== Homo sapiens Zona pellucida sperm-binding protein 3 (ZP3) [P21754] ==

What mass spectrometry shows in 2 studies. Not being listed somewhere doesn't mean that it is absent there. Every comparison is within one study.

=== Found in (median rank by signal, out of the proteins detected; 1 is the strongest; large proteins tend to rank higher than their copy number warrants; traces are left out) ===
• germinal vesicle oocytes; rank 130 of 6000 (1 study)
• 2-cell embryo; rank 330 of 6100 (1 study)
• oocytes; rank 280 of 1900 (1 study)
• blastocyst; rank 780 of 5800 (1 study)